Title: LOC100770067, GTP-binding nuclear protein Ran, Cricetulus griseus

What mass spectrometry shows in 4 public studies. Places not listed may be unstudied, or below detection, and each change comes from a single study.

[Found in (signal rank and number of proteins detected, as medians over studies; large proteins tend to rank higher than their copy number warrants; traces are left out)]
CHO-K1 cells [rank 750 of 4400 (3 studies, 49 to 1800)]
CHO-K1GS cells [rank 2100 of 4700 (1 study)]

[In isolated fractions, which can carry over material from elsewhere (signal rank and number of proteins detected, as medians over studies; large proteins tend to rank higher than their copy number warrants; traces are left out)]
CHO cells, culture medium [rank 56 of 1400 (1 study)]